**tif5 – Probable eukaryotic translation initiation factor 5 in Schizosaccharomyces pombe [Q09689]**

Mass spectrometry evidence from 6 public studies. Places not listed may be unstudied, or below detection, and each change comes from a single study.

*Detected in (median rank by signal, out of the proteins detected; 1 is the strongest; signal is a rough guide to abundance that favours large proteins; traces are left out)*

cultured cells  rank 660 of 1800 (4 studies, 510 to 910)

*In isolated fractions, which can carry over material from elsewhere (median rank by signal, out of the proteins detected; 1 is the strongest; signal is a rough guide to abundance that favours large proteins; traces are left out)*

cultured cells, culture medium  rank 620 of 2800 (1 study)

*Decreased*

phosphate-free medium for 4 h vs before starvation [Schizosaccharomyces pombe whole-cell lysates]: 1.6x
phosphate-free medium for 8 h vs before starvation [Schizosaccharomyces pombe whole-cell lysates]: 2x
phosphate-free medium for 12 h vs before starvation [Schizosaccharomyces pombe whole-cell lysates]: 2.2x
phosphate-free medium for 24 h vs before starvation [Schizosaccharomyces pombe whole-cell lysates]: 2.8x